# Arabidopsis thaliana GPC1, Glycerophosphocholine acyltransferase 1

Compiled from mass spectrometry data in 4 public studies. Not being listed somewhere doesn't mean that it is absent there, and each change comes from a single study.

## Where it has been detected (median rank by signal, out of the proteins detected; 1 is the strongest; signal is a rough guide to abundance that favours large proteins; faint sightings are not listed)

root | no. 2800 of 4700 (2 studies, 2700 to 3000)
seed | no. 3800 of 7800 (1 study)

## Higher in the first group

seeds of Arabidopsis thaliana accession Cvi-0 vs seeds of Arabidopsis thaliana accession Col-0; Cvi-0 vs Col-0, imbibed seeds, monosomal fraction: 4-fold (n=3)